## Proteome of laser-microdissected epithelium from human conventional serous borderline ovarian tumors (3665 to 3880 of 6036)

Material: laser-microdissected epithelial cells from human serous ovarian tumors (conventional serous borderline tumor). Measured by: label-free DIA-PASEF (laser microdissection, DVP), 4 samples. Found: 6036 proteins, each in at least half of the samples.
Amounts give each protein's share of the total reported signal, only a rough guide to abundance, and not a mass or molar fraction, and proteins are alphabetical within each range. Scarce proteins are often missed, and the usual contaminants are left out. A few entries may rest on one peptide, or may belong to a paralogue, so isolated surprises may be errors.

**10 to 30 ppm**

| Symbol | Accession | Protein name |
| --- | --- | --- |
| AACS | Q86V21 | Acetoacetyl-CoA synthetase |
| ABCB10 | Q9NRK6 | ATP-binding cassette sub-family B member 10, mitochondrial |
| ABCC4 | O15439 | ATP-binding cassette sub-family C member 4 |
| ABR | Q12979 | Active breakpoint cluster region-related protein |
| ACACA | Q13085 | Acetyl-CoA carboxylase 1 |
| ACOT8 | O14734 | Acyl-coenzyme A thioesterase 8 |
| ACSS3 | Q9H6R3 | Acyl-CoA synthetase short-chain family member 3, mitochondrial |
| ADGRE5 | P48960 | Adhesion G protein-coupled receptor E5 |
| ADIRF | Q15847 | Adipogenesis regulatory factor |
| AGA | P20933 | N(4)-(beta-N-acetylglucosaminyl)-L-asparaginase |
| ANK1 | P16157 | Ankyrin-1 |
| ANKRD6 | Q9Y2G4 | Ankyrin repeat domain-containing protein 6 |
| AP1G2 | O75843 | AP-1 complex subunit gamma-like 2 |
| ARFGAP1 | Q8N6T3 | ADP-ribosylation factor GTPase-activating protein 1 |
| ARHGAP8 | P85298 | Rho GTPase-activating protein 8 |
| ATOX1 | O00244 | Copper transport protein ATOX1 |
| BCAT1 | P54687 | Branched-chain-amino-acid aminotransferase, cytosolic |
| BCCIP | Q9P287 | BRCA2 and CDKN1A-interacting protein |
| BNIP3L | O60238 | BCL2/adenovirus E1B 19 kDa protein-interacting protein 3-like |
| C1GALT1 | Q9NS00 | Glycoprotein-N-acetylgalactosamine 3-beta-galactosyltransferase 1 |
| C9 | P02748 | Complement component C9 |
| CARMIL1 | Q5VZK9 | F-actin-uncapping protein LRRC16A |
| CCDC59 | Q9P031 | Thyroid transcription factor 1-associated protein 26 |
| CCDC82 | Q8N4S0 | Coiled-coil domain-containing protein 82 |
| CCDC88C | Q9P219 | Protein Daple |
| CCNY | Q8ND76 | Cyclin-Y |
| CD44 | P16070 | CD44 antigen |
| CDC23 | Q9UJX2 | Cell division cycle protein 23 homolog |
| CDC42BPG | Q6DT37 | Serine/threonine-protein kinase MRCK gamma |
| CDK5 | Q00535 | Cyclin-dependent kinase 5 |
| CELF2 | O95319 | CUGBP Elav-like family member 2 |
| CHMP4A | Q9BY43 | Charged multivesicular body protein 4a |
| CHP1 | Q99653 | Calcineurin B homologous protein 1 |
| CHST6 | Q9GZX3 | Carbohydrate sulfotransferase 6 |
| CIAO3 | Q9H6Q4 | Cytosolic iron-sulfur assembly component 3 |
| CRABP2 | P29373 | Cellular retinoic acid-binding protein 2 |
| CRAT | P43155 | Carnitine O-acetyltransferase |
| CTCF | P49711 | Transcriptional repressor CTCF |
| CTPS2 | Q9NRF8 | CTP synthase 2 |
| CXXC1 | Q9P0U4 | CXXC-type zinc finger protein 1 |
| DEF6 | Q9H4E7 | Differentially expressed in FDCP 6 homolog |
| DHX36 | Q9H2U1 | ATP-dependent DNA/RNA helicase DHX36 |
| DLG3 | Q92796 | Disks large homolog 3 |
| DNAAF11 | Q86X45 | Dynein axonemal assembly factor 11 |
| DNAAF2 | Q9NVR5 | Protein kintoun |
| DNAH10 | Q8IVF4 | Dynein axonemal heavy chain 10 |
| DNAJA4 | Q8WW22 | DnaJ homolog subfamily A member 4 |
| DNAJB2 | P25686 | DnaJ homolog subfamily B member 2 |
| DNAJC25 | Q9H1X3 | DnaJ homolog subfamily C member 25 |
| DOCK1 | Q14185 | Dedicator of cytokinesis protein 1 |
| DOCK11 | Q5JSL3 | Dedicator of cytokinesis protein 11 |
| DYNLT1 | P63172 | Dynein light chain Tctex-type 1 |
| ECI2 | O75521 | Enoyl-CoA delta isomerase 2 |
| EIF2AK2 | P19525 | Interferon-induced, double-stranded RNA-activated protein kinase |
| EIF2B2 | P49770 | Translation initiation factor eIF2B subunit beta |
| EMC3 | Q9P0I2 | ER membrane protein complex subunit 3 |
| EP300 | Q09472 | Histone acetyltransferase p300 |
| ESRP2 | Q9H6T0 | Epithelial splicing regulatory protein 2 |
| EXOC1 | Q9NV70 | Exocyst complex component 1 |
| EXOC6B | Q9Y2D4 | Exocyst complex component 6B |
| F13A1 | P00488 | Coagulation factor XIII A chain |
| FAM120B | Q96EK7 | Constitutive coactivator of peroxisome proliferator-activated receptor gamma |
| FNTB | P49356 | Protein farnesyltransferase subunit beta |
| FOXRED1 | Q96CU9 | FAD-dependent oxidoreductase domain-containing protein 1 |
| FRK | P42685 | Tyrosine-protein kinase FRK |
| FYCO1 | Q9BQS8 | FYVE and coiled-coil domain-containing protein 1 |
| GABPA | Q06546 | GA-binding protein alpha chain |
| GALNT12 | Q8IXK2 | Polypeptide N-acetylgalactosaminyltransferase 12 |
| GALNT3 | Q14435 | Polypeptide N-acetylgalactosaminyltransferase 3 |
| GALNT4 | Q8N4A0 | Polypeptide N-acetylgalactosaminyltransferase 4 |
| GATB | O75879 | Glutamyl-tRNA(Gln) amidotransferase subunit B, mitochondrial |
| GGCT | O75223 | Gamma-glutamylcyclotransferase |
| GLUL | P15104 | Glutamine synthetase |
| GPALPP1 | Q8IXQ4 | GPALPP motifs-containing protein 1 |
| GRAMD1C | Q8IYS0 | Protein Aster-C |
| GSTM2 | P28161 | Glutathione S-transferase Mu 2 |
| GSTZ1 | O43708 | Maleylacetoacetate isomerase |
| GYG1 | P46976 | Glycogenin-1 |
| H1-1 | Q02539 | Histone H1.1 |
| HK2 | P52789 | Hexokinase-2 |
| HSF1 | Q00613 | Heat shock factor protein 1 |
| HYPK | Q9NX55 | Huntingtin-interacting protein K |
| INSR | P06213 | Insulin receptor |
| IREB2 | P48200 | Iron-responsive element-binding protein 2 |
| ITCH | Q96J02 | E3 ubiquitin-protein ligase Itchy homolog |
| ITIH4 | Q14624 | Inter-alpha-trypsin inhibitor heavy chain H4 |
| ITSN1 | Q15811 | Intersectin-1 |
| KATNAL1 | Q9BW62 | Katanin p60 ATPase-containing subunit A-like 1 |
| KCTD14 | Q9BQ13 | BTB/POZ domain-containing protein KCTD14 |
| KDM5C | P41229 | Lysine-specific demethylase 5C |
| KIF16B | Q96L93 | Kinesin-like protein KIF16B |
| KIF5C | O60282 | Kinesin heavy chain isoform 5C |
| LGALS7 | P47929 | Galectin-7 |
| LIMK2 | P53671 | LIM domain kinase 2 |
| LMAN2L | Q9H0V9 | VIP36-like protein |
| LPCAT1 | Q8NF37 | Lysophosphatidylcholine acyltransferase 1 |
| LRRK1 | Q38SD2 | Leucine-rich repeat serine/threonine-protein kinase 1 |
| LUM | P51884 | Lumican |
| LYAR | Q9NX58 | Cell growth-regulating nucleolar protein |
| LYN | P07948 | Tyrosine-protein kinase Lyn |
| LYRM2 | Q9NU23 | LYR motif-containing protein 2 |
| LYRM4 | Q9HD34 | LYR motif-containing protein 4 |
| LYZ | P61626 | Lysozyme C |
| MAP2K2 | P36507 | Dual specificity mitogen-activated protein kinase kinase 2 |
| MAX | P61244 | Protein max |
| MBOAT1 | Q6ZNC8 | Membrane-bound glycerophospholipid O-acyltransferase 1 |
| MDP1 | Q86V88 | Magnesium-dependent phosphatase 1 |
| MED17 | Q9NVC6 | Mediator of RNA polymerase II transcription subunit 17 |
| MFN1 | Q8IWA4 | Mitofusin-1 |
| MIDEAS | Q6PJG2 | Mitotic deacetylase-associated SANT domain protein |
| MINDY4 | Q4G0A6 | Probable ubiquitin carboxyl-terminal hydrolase MINDY-4 |
| MMGT1 | Q8N4V1 | ER membrane protein complex subunit 5 |
| MMUT | P22033 | Methylmalonyl-CoA mutase, mitochondrial |
| MRPL1 | Q9BYD6 | Large ribosomal subunit protein uL1m |
| MRPL45 | Q9BRJ2 | Large ribosomal subunit protein mL45 |
| MRPL54 | Q6P161 | Large ribosomal subunit protein mL54 |
| MTA1 | Q13330 | Metastasis-associated protein MTA1 |
| MYO1E | Q12965 | Unconventional myosin-Ie |
| NAB2 | Q15742 | NGFI-A-binding protein 2 |
| NAGA | P17050 | Alpha-N-acetylgalactosaminidase |
| NBAS | A2RRP1 | NBAS subunit of NRZ tethering complex |
| NDE1 | Q9NXR1 | Nuclear distribution protein nudE homolog 1 |
| NDRG2 | Q9UN36 | Protein NDRG2 |
| NDUFA11 | Q86Y39 | NADH dehydrogenase [ubiquinone] 1 alpha subcomplex subunit 11 |
| NDUFAF2 | Q8N183 | NADH dehydrogenase [ubiquinone] 1 alpha subcomplex assembly factor 2 |
| NFIA | Q12857 | Nuclear factor 1 A-type |
| NID1 | P14543 | Nidogen-1 |
| NIFK | Q9BYG3 | MKI67 FHA domain-interacting nucleolar phosphoprotein |
| NMRAL1 | Q9HBL8 | NmrA-like family domain-containing protein 1 |
| NOB1 | Q9ULX3 | RNA-binding protein NOB1 |
| NSD3 | Q9BZ95 | Histone-lysine N-methyltransferase NSD3 |
| NUDT4 | Q9NZJ9 | Diphosphoinositol polyphosphate phosphohydrolase 2 |
| ODAD4 | Q96NG3 | Outer dynein arm-docking complex subunit 4 |
| OPLAH | O14841 | 5-oxoprolinase |
| OTUD7B | Q6GQQ9 | OTU domain-containing protein 7B |
| OXCT1 | P55809 | Succinyl-CoA:3-ketoacid coenzyme A transferase 1, mitochondrial |
| OXR1 | Q8N573 | Oxidation resistance protein 1 |
| PAK4 | O96013 | Serine/threonine-protein kinase PAK 4 |
| PCBD2 | Q9H0N5 | Pterin-4-alpha-carbinolamine dehydratase 2 |
| PDLIM7 | Q9NR12 | PDZ and LIM domain protein 7 |
| PEX14 | O75381 | Peroxisomal membrane protein PEX14 |
| PFKFB3 | Q16875 | 6-phosphofructo-2-kinase/fructose-2,6-bisphosphatase 3 |
| PGPEP1 | Q9NXJ5 | Pyroglutamyl-peptidase 1 |
| PHF6 | Q8IWS0 | PHD finger protein 6 |
| PHRF1 | Q9P1Y6 | PHD and RING finger domain-containing protein 1 |
| PLCB3 | Q01970 | 1-phosphatidylinositol 4,5-bisphosphate phosphodiesterase beta-3 |
| PLCG2 | P16885 | 1-phosphatidylinositol 4,5-bisphosphate phosphodiesterase gamma-2 |
| PLGRKT | Q9HBL7 | Plasminogen receptor (KT) |
| PLXDC2 | Q6UX71 | Plexin domain-containing protein 2 |
| POF1B | Q8WVV4 | Protein POF1B |
| POFUT2 | Q9Y2G5 | GDP-fucose protein O-fucosyltransferase 2 |
| POLR3E | Q9NVU0 | DNA-directed RNA polymerase III subunit RPC5 |
| PPAN | Q9NQ55 | Suppressor of SWI4 1 homolog |
| PPP1R13L | Q8WUF5 | RelA-associated inhibitor |
| PPP2R5A | Q15172 | Serine/threonine-protein phosphatase 2A 56 kDa regulatory subunit alpha isoform |
| PPP2R5D | Q14738 | Serine/threonine-protein phosphatase 2A 56 kDa regulatory subunit delta isoform |
| PPP6C | O00743 | Serine/threonine-protein phosphatase 6 catalytic subunit |
| PRMT6 | Q96LA8 | Protein arginine N-methyltransferase 6 |
| PRPF39 | Q86UA1 | Pre-mRNA-processing factor 39 |
| PRR14 | Q9BWN1 | Proline-rich protein 14 |
| PSTPIP2 | Q9H939 | Proline-serine-threonine phosphatase-interacting protein 2 |
| PTP4A1 | Q93096 | Protein tyrosine phosphatase type IVA 1 |
| RAB34 | Q9BZG1 | Ras-related protein Rab-34 |
| RABIF | P47224 | Guanine nucleotide exchange factor MSS4 |
| RAC2 | P15153 | Ras-related C3 botulinum toxin substrate 2 |
| RAI1 | Q7Z5J4 | Retinoic acid-induced protein 1 |
| RBBP9 | O75884 | Serine hydrolase RBBP9 |
| RBM33 | Q96EV2 | RNA-binding protein 33 |
| RCN3 | Q96D15 | Reticulocalbin-3 |
| RCOR1 | Q9UKL0 | REST corepressor 1 |
| RFC5 | P40937 | Replication factor C subunit 5 |
| RHBDD1 | Q8TEB9 | Rhomboid-related protein 4 |
| RHPN1 | Q8TCX5 | Rhophilin-1 |
| RPP30 | P78346 | Ribonuclease P protein subunit p30 |
| RPTOR | Q8N122 | Regulatory-associated protein of mTOR |
| RRP7A | Q9Y3A4 | Ribosomal RNA-processing protein 7 homolog A |
| RUNX1 | Q01196 | Runt-related transcription factor 1 |
| RXRB | P28702 | Retinoic acid receptor RXR-beta |
| SCAF11 | Q99590 | Protein SCAF11 |
| SCAMP4 | Q969E2 | Secretory carrier-associated membrane protein 4 |
| SGSH | P51688 | N-sulphoglucosamine sulphohydrolase |
| SHOC2 | Q9UQ13 | Leucine-rich repeat protein SHOC-2 |
| SHTN1 | A0MZ66 | Shootin-1 |
| SLC25A46 | Q96AG3 | Mitochondrial outer membrane protein SLC25A46 |
| SPIN1 | Q9Y657 | Spindlin-1 |
| SRBD1 | Q8N5C6 | S1 RNA-binding domain-containing protein 1 |
| SRCAP | Q6ZRS2 | Helicase SRCAP |
| STK33 | Q9BYT3 | Serine/threonine-protein kinase 33 |
| SURF2 | Q15527 | Surfeit locus protein 2 |
| SYK | P43405 | Tyrosine-protein kinase SYK |
| SYNJ2 | O15056 | Synaptojanin-2 |
| TIMP1 | P01033 | Metalloproteinase inhibitor 1 |
| TMEM230 | Q96A57 | Transmembrane protein 230 |
| TMEM53 | Q6P2H8 | Transmembrane protein 53 |
| TMTC3 | Q6ZXV5 | Protein O-mannosyl-transferase TMTC3 |
| TOMM5 | Q8N4H5 | Mitochondrial import receptor subunit TOM5 homolog |
| TPGS1 | Q6ZTW0 | Tubulin polyglutamylase complex subunit 1 |
| TRIP4 | Q15650 | Activating signal cointegrator 1 |
| TRMT5 | Q32P41 | tRNA (guanine(37)-N(1))-methyltransferase |
| TUBB2A | Q13885 | Tubulin beta-2A chain |
| UACA | Q9BZF9 | Uveal autoantigen with coiled-coil domains and ankyrin repeats |
| UBE2L6 | O14933 | Ubiquitin/ISG15-conjugating enzyme E2 L6 |
| UFSP2 | Q9NUQ7 | Ufm1-specific protease 2 |
| URB2 | Q14146 | Unhealthy ribosome biogenesis protein 2 homolog |
| USP4 | Q13107 | Ubiquitin carboxyl-terminal hydrolase 4 |
| VAV2 | P52735 | Guanine nucleotide exchange factor VAV2 |
| VIRMA | Q69YN4 | Protein virilizer homolog |
| VPS26B | Q4G0F5 | Vacuolar protein sorting-associated protein 26B |
| VPS53 | Q5VIR6 | Vacuolar protein sorting-associated protein 53 homolog |
| VRK3 | Q8IV63 | Serine/threonine-protein kinase VRK3 |
| WARS2 | Q9UGM6 | Tryptophan--tRNA ligase, mitochondrial |
| WDR26 | Q9H7D7 | WD repeat-containing protein 26 |
| WDR48 | Q8TAF3 | WD repeat-containing protein 48 |
| WIZ | O95785 | Protein Wiz |
| WTAP | Q15007 | Pre-mRNA-splicing regulator WTAP |
| ZNF529 | Q6P280 | Zinc finger protein 529 |